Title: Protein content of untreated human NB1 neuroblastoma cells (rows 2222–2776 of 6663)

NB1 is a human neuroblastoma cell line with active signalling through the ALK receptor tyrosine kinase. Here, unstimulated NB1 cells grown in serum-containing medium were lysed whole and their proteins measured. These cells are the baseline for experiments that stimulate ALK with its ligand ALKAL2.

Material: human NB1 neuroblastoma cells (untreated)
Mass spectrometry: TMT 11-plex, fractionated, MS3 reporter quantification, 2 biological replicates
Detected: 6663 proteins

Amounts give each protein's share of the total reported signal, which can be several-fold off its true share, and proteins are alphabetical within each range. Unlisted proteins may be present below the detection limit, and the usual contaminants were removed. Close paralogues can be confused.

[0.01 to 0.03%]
AACS [Q86V21]
AASDHPPT [Q9NRN7]
AASS [Q9UDR5]
ABCA2 [Q9BZC7]
ABCF3 [Q9NUQ8]
ABHD10 [Q9NUJ1]
ABI2 [Q9NYB9]
ABLIM1 [O14639]
ACADM [P11310]
ACAP2 [Q15057]
ACAT2 [Q9BWD1]
ACBD5 [Q5T8D3]
ACO1 [P21399]
ACSL3 [O95573]
ACTR1B [P42025]
ADPGK [Q9BRR6]
AFG2A [Q8NB90]
AGFG1 [P52594]
AHCYL1 [O43865]
AIDA [Q96BJ3]
ALCAM [Q13740]
ALDH16A1 [Q8IZ83]
ALDH4A1 [P30038]
ALDH5A1 [P51649]
ALG1 [Q9BT22]
ALS2 [Q96Q42]
ANKHD1 [Q8IWZ3]
ANKIB1 [Q9P2G1]
ARFGAP3 [Q9NP61]
ARHGAP1 [Q07960]
ARHGAP17 [Q68EM7]
ARMC10 [Q8N2F6]
ARMC8 [Q8IUR7]
ARMC9 [Q7Z3E5]
ARMCX1 [Q9P291]
ARMCX3 [Q9UH62]
ASNS [P08243]
ATAD2 [Q6PL18]
ATF6 [P18850]
ATP2A3 [Q93084]
ATP2B3 [Q16720]
ATP5MG [O75964]
ATP6V0A2 [Q9Y487]
ATP6V1F [Q16864]
AUP1 [Q9Y679]
BAG5 [Q9UL15]
BAX [Q07812]
BAZ2A [Q9UIF9]
BCL7A [Q4VC05]
BCR [P11274]
BMS1 [Q14692]
BPHL [Q86WA6]
BPNT2 [Q9NX62]
BRAT1 [Q6PJG6]
C11orf96 [Q7Z7L8]
C17orf75 [Q9HAS0]
C1QBP [Q07021]
CAB39 [Q9Y376]
CAB39L [Q9H9S4]
CAMKV [Q8NCB2]
CAND2 [O75155]
CAPNS1 [P04632]
CASKIN2 [Q8WXE0]
CBX1 [P83916]
CCDC50 [Q8IVM0]
CCNT1 [O60563]
CDC16 [Q13042]
CDK5RAP3 [Q96JB5]
CDK9 [P50750]
CDKN1B [P46527]
CDV3 [Q9UKY7]
CEP250 [Q9BV73]
CEP44 [Q9C0F1]
CFL2 [Q9Y281]
CGGBP1 [Q9UFW8]
CHD1 [O14646]
CHD7 [Q9P2D1]
CHID1 [Q9BWS9]
CHM [P24386]
CHMP4B [Q9H444]
CHMP6 [Q96FZ7]
CLCN3 [P51790]
CLPTM1L [Q96KA5]
CMTR1 [Q8N1G2]
CNOT2 [Q9NZN8]
COG4 [Q9H9E3]
COPS7A [Q9UBW8]
CORO1A [P31146]
CPNE1 [Q99829]
CPNE2 [Q96FN4]
CPSF2 [Q9P2I0]
CRAT [P43155]
CRK [P46108]
CRLF3 [Q8IUI8]
CSNK1A1 [P48729]
CSNK2B [P67870]
CTBP1 [Q13363]
CTBP2 [P56545]
CTNNA1 [P35221]
CTNNA2 [P26232]
CTNNBL1 [Q8WYA6]
CTTNBP2NL [Q9P2B4]
CWC22 [Q9HCG8]
CYB5A [P00167]
CYCS [P99999]
DBT [P11182]
DCAF7 [P61962]
DCP1A [Q9NPI6]
DCTN6 [O00399]
DCTPP1 [Q9H773]
DDA1 [Q9BW61]
DDX20 [Q9UHI6]
DDX41 [Q9UJV9]
DERA [Q9Y315]
DHCR7 [Q9UBM7]
DHRS13 [Q6UX07]
DHX16 [O60231]
DHX57 [Q6P158]
DIAPH1 [O60610]
DLG5 [Q8TDM6]
DLGAP5 [Q15398]
DMAP1 [Q9NPF5]
DNAJB12 [Q9NXW2]
DNAJC19 [Q96DA6]
DNPEP [Q9ULA0]
DNPH1 [O43598]
DPM1 [O60762]
DSTN [P60981]
DUSP4 [Q13115]
DUT [P33316]
DYNC1I1 [O14576]
EARS2 [Q5JPH6]
EBNA1BP2 [Q99848]
ECHDC1 [Q9NTX5]
ECSIT [Q9BQ95]
EDEM3 [Q9BZQ6]
EDF1 [O60869]
EIF2AK2 [P19525]
EIF2D [P41214]
EIF3K [Q9UBQ5]
EIF5 [P55010]
EIPR1 [Q53HC9]
ELAVL3 [Q14576]
ELOC [Q15369]
EML3 [Q32P44]
ENSA [O43768]
EP300 [Q09472]
EPB41 [P11171]
ERAL1 [O75616]
ERBIN [Q96RT1]
ERCC3 [P19447]
ERH [P84090]
EXOSC2 [Q13868]
FAF1 [Q9UNN5]
FAF2 [Q96CS3]
FAM114A2 [Q9NRY5]
FAM177A1 [Q8N128]
FAM50A [Q14320]
FAM76B [Q5HYJ3]
FAM98B [Q52LJ0]
FANCD2 [Q9BXW9]
FANCI [Q9NVI1]
FBXL18 [Q96ME1]
FBXL20 [Q96IG2]
FBXO22 [Q8NEZ5]
FKBP9 [O95302]
FMR1 [Q06787]
FN3KRP [Q9HA64]
FNTA [P49354]
FOXK1 [P85037]
FRG1 [Q14331]
FSD1 [Q9BTV5]
FTH1 [P02794]
GAB1 [Q13480]
GABPA [Q06546]
GADD45GIP1 [Q8TAE8]
GAL [P22466]
GALK2 [Q01415]
GATC [O43716]
GCC2 [Q8IWJ2]
GDAP1L1 [Q96MZ0]
GDAP2 [Q9NXN4]
GEMIN4 [P57678]
GGA1 [Q9UJY5]
GGH [Q92820]
GIT1 [Q9Y2X7]
GIT2 [Q14161]
GLMN [Q92990]
GMFB [P60983]
GMPPB [Q9Y5P6]
GNB1 [P62873]
GNG2 [P59768]
GNL3 [Q9BVP2]
GNPAT [O15228]
GOLM1 [Q8NBJ4]
GOLPH3 [Q9H4A6]
GPATCH4 [Q5T3I0]
GPRC5C [Q9NQ84]
GRB2 [P62993]
GTF2E1 [P29083]
GTF2F2 [P13984]
GTF3C3 [Q9Y5Q9]
GTF3C5 [Q9Y5Q8]
GUF1 [Q8N442]
HACD2 [Q6Y1H2]
HDAC1 [Q13547]
HDHD5 [Q9BXW7]
HECW2 [Q9P2P5]
HELLS [Q9NRZ9]
HERC4 [Q5GLZ8]
HEXIM1 [O94992]
HS1BP3 [Q53T59]
HTRA2 [O43464]
IDH3G [P51553]
IGSF3 [O75054]
IKBKB [O14920]
IKBKG [Q9Y6K9]
IMPDH1 [P20839]
INPP4A [Q96PE3]
INTS6 [Q9UL03]
IP6K1 [Q92551]
IRS2 [Q9Y4H2]
ISCU [Q9H1K1]
ITPA [Q9BY32]
JAGN1 [Q8N5M9]
JAKMIP1 [Q96N16]
JPT1 [Q9UK76]
KCTD12 [Q96CX2]
KCTD3 [Q9Y597]
KEAP1 [Q14145]
KHDRBS1 [Q07666]
KIAA1549 [Q9HCM3]
KIF20A [O95235]
KIF3A [Q9Y496]
KIF3B [O15066]
KLC4 [Q9NSK0]
KNOP1 [Q1ED39]
KPNA3 [O00505]
KYAT3 [Q6YP21]
LAMTOR1 [Q6IAA8]
LANCL1 [O43813]
LARP4 [Q71RC2]
LARP4B [Q92615]
LAS1L [Q9Y4W2]
LCMT1 [Q9UIC8]
LEMD3 [Q9Y2U8]
LIN7C [Q9NUP9]
LPCAT1 [Q8NF37]
LPIN1 [Q14693]
LRCH1 [Q9Y2L9]
LRPAP1 [P30533]
LYPLA2 [O95372]
M6PR [P20645]
MAN1A1 [P33908]
MAN2C1 [Q9NTJ4]
MAP6 [Q96JE9]
MAPK14 [Q16539]
MAPK7 [Q13164]
MAPK8IP1 [Q9UQF2]
MARK1 [Q9P0L2]
MBLAC2 [Q68D91]
MCF2L [O15068]
MCTS1 [Q9ULC4]
ME3 [Q16798]
MED12 [Q93074]
MED23 [Q9ULK4]
MED24 [O75448]
METAP2 [P50579]
MFF [Q9GZY8]
MFSD10 [Q14728]
MICALL1 [Q8N3F8]
MOV10 [Q9HCE1]
MPDZ [O75970]
MPHOSPH10 [O00566]
MRPL1 [Q9BYD6]
MRPL12 [P52815]
MRPL2 [Q5T653]
MRPL22 [Q9NWU5]
MRPL27 [Q9P0M9]
MRPL47 [Q9HD33]
MRPL48 [Q96GC5]
MRPL53 [Q96EL3]
MRPL9 [Q9BYD2]
MRPS23 [Q9Y3D9]
MRPS25 [P82663]
MRPS31 [Q92665]
MRPS34 [P82930]
MRTFB [Q9ULH7]
MSH2 [P43246]
MSH3 [P20585]
MSRA [Q9UJ68]
MSTO1 [Q9BUK6]
MTFP1 [Q9UDX5]
MTHFD2 [P13995]
MTMR9 [Q96QG7]
MTPAP [Q9NVV4]
MYDGF [Q969H8]
MYO19 [Q96H55]
MYO5A [Q9Y4I1]
NAGK [Q9UJ70]
NANS [Q9NR45]
NCOA5 [Q9HCD5]
NDE1 [Q9NXR1]
NDUFA12 [Q9UI09]
NDUFA8 [P51970]
NDUFAF1 [Q9Y375]
NDUFAF3 [Q9BU61]
NDUFAF4 [Q9P032]
NDUFB8 [O95169]
NDUFC1 [O43677]
NECAP1 [Q8NC96]
NEK9 [Q8TD19]
NELFE [P18615]
NENF [Q9UMX5]
NF2 [P35240]
NFS1 [Q9Y697]
NFX1 [Q12986]
NHSL2 [Q5HYW2]
NIFK [Q9BYG3]
NIPSNAP1 [Q9BPW8]
NISCH [Q9Y2I1]
NMD3 [Q96D46]
NOP16 [Q9Y3C1]
NPTN [Q9Y639]
NRP1 [O14786]
NSD2 [O96028]
NT5C3A [Q9H0P0]
NTRK1 [P04629]
NUDCD3 [Q8IVD9]
NUP35 [Q8NFH5]
NUP43 [Q8NFH3]
NUP50 [Q9UKX7]
NUP62 [P37198]
OBSL1 [O75147]
OCIAD1 [Q9NX40]
ODR4 [Q5SWX8]
OGDHL [Q9ULD0]
OGFOD1 [Q8N543]
ORC3 [Q9UBD5]
ORC5 [O43913]
OSBPL1A [Q9BXW6]
OTUD7B [Q6GQQ9]
PACS1 [Q6VY07]
PARVB [Q9HBI1]
PBK [Q96KB5]
PCBP3 [P57721]
PCIF1 [Q9H4Z3]
PCYT2 [Q99447]
PDCD6 [O75340]
PDE4DIP [Q5VU43]
PDPK1 [O15530]
PDZD8 [Q8NEN9]
PFDN1 [O60925]
PGRMC2 [O15173]
PHF5A [Q7RTV0]
PICALM [Q13492]
PIGS [Q96S52]
PIGT [Q969N2]
PIK3R4 [Q99570]
PIP4K2C [Q8TBX8]
PIP5K1A [Q99755]
PIR [O00625]
PJA2 [O43164]
PLD3 [Q8IV08]
PLEKHO1 [Q53GL0]
PLPP2 [O43688]
PM20D2 [Q8IYS1]
PMVK [Q15126]
PNPO [Q9NVS9]
POGK [Q9P215]
POLR1C [O15160]
POLR1G [O15446]
POLR2E [P19388]
POLR2H [P52434]
POLR3C [Q9BUI4]
POMP [Q9Y244]
PON2 [Q15165]
PPAN [Q9NQ55]
PPFIA1 [Q13136]
PPHLN1 [Q8NEY8]
PPME1 [Q9Y570]
PPP1R8 [Q12972]
PPP2R1B [P30154]
PPP2R2A [P63151]
PPP2R5C [Q13362]
PPP2R5D [Q14738]
PPP2R5E [Q16537]
PPT1 [P50897]
PQBP1 [O60828]
PREB [Q9HCU5]
PRKACA [P17612]
PRORP [O15091]
PRP4K [Q13523]
PRPS2 [P11908]
PRRC1 [Q96M27]
PSMB9 [P28065]
PSMD4 [P55036]
PSMD8 [P48556]
PSPH [P78330]
PTGR1 [Q14914]
PTK2 [Q05397]
PWP2 [Q15269]
PYM1 [Q9BRP8]
QTRT1 [Q9BXR0]
RAB13 [P51153]
RAB2B [Q8WUD1]
RABL3 [Q5HYI8]
RAD18 [Q9NS91]
RBCK1 [Q9BYM8]
RBM22 [Q9NW64]
RCL1 [Q9Y2P8]
RFC4 [P35249]
RHEB [Q15382]
RIPK1 [Q13546]
RMDN3 [Q96TC7]
RMND1 [Q9NWS8]
RPL15 [P61313]
RPL18 [Q07020]
RPL19 [P84098]
RPL21 [P46778]
RPL36A [P83881]
RPS5 [P46782]
RPS6KC1 [Q96S38]
RRAS2 [P62070]
RRP9 [O43818]
RSRC2 [Q7L4I2]
RUFY1 [Q96T51]
SAP18 [O00422]
SBDS [Q9Y3A5]
SBF1 [O95248]
SCAF4 [O95104]
SCAMP3 [O14828]
SCP2 [P22307]
SDSL [Q96GA7]
SEC24A [O95486]
SEL1L [Q9UBV2]
SEMA4C [Q9C0C4]
SENP3 [Q9H4L4]
SEPHS1 [P49903]
SEPTIN6 [Q14141]
SERINC3 [Q13530]
SETD7 [Q8WTS6]
SETMAR [Q53H47]
SETX [Q7Z333]
SF3A2 [Q15428]
SGPL1 [O95470]
SH3GLB1 [Q9Y371]
SIRT1 [Q96EB6]
SLC16A1 [P53985]
SLC39A10 [Q9ULF5]
SLC7A5 [Q01650]
SLMAP [Q14BN4]
SMAP [O00193]
SMARCA2 [P51531]
SMARCAD1 [Q9H4L7]
SMARCD1 [Q96GM5]
SMARCD2 [Q92925]
SMG7 [Q92540]
SNAP29 [O95721]
SNX12 [Q9UMY4]
SNX5 [Q9Y5X3]
SPAG7 [O75391]
SPAST [Q9UBP0]
SPATS2 [Q86XZ4]
SPRY4 [Q9C004]
SPRYD4 [Q8WW59]
SRSF7 [Q16629]
SSBP1 [Q04837]
SSR1 [P43307]
STAG1 [Q8WVM7]
STAM [Q92783]
STAMBP [O95630]
STK10 [O94804]
STK39 [Q9UEW8]
STRBP [Q96SI9]
STX5 [Q13190]
SUGP1 [Q8IWZ8]
SYNRG [Q9UMZ2]
TACC2 [O95359]
TACC3 [Q9Y6A5]
TAF6L [Q9Y6J9]
TAPBP [O15533]
TBC1D9B [Q66K14]
TBCEL [Q5QJ74]
TCEAL4 [Q96EI5]
TCF20 [Q9UGU0]
TELO2 [Q9Y4R8]
TFAM [Q00059]
THEM6 [Q8WUY1]
THNSL1 [Q8IYQ7]
THOC1 [Q96FV9]
THUMPD3 [Q9BV44]
TIAL1 [Q01085]
TIAM1 [Q13009]
TIGAR [Q9NQ88]
TIMM29 [Q9BSF4]
TM9SF1 [O15321]
TMEM30A [Q9NV96]
TMOD3 [Q9NYL9]
TMT1A [Q9H8H3]
TMX3 [Q96JJ7]
TP53I3 [Q53FA7]
TPBGL [P0DKB5]
TPM3 [P06753]
TRAPPC3 [O43617]
TSC1 [Q92574]
TST [Q16762]
TTC1 [Q99614]
TUBB4A [P04350]
TUBG1 [P23258]
TXLNG [Q9NUQ3]
TXNDC12 [O95881]
UBA3 [Q8TBC4]
UBA5 [Q9GZZ9]
UBA7 [P41226]
UBE2M [P61081]
UBQLN4 [Q9NRR5]
UBR3 [Q6ZT12]
UFSP2 [Q9NUQ7]
UPF2 [Q9HAU5]
USP19 [O94966]
USP24 [Q9UPU5]
USP32 [Q8NFA0]
USP4 [Q13107]
UTP11 [Q9Y3A2]
UTP6 [Q9NYH9]
VAC14 [Q08AM6]
VASP [P50552]
VPS11 [Q9H270]
VPS33A [Q96AX1]
VPS41 [P49754]
VPS4A [Q9UN37]
VPS4B [O75351]
VTA1 [Q9NP79]
WDFY3 [Q8IZQ1]
WDHD1 [O75717]
WDR11 [Q9BZH6]
WDR47 [O94967]
WDR5 [P61964]
WDR70 [Q9NW82]
WDR75 [Q8IWA0]
WDR81 [Q562E7]
WDR82 [Q6UXN9]
WDR91 [A4D1P6]
XPC [Q01831]
XRCC1 [P18887]
YBX1 [P67809]
YKT6 [O15498]
YTHDF2 [Q9Y5A9]
YTHDF3 [Q7Z739]
ZC3H7B [Q9UGR2]
ZNF318 [Q5VUA4]
ZNF326 [Q5BKZ1]
ZNF609 [O15014]
ZYX [Q15942]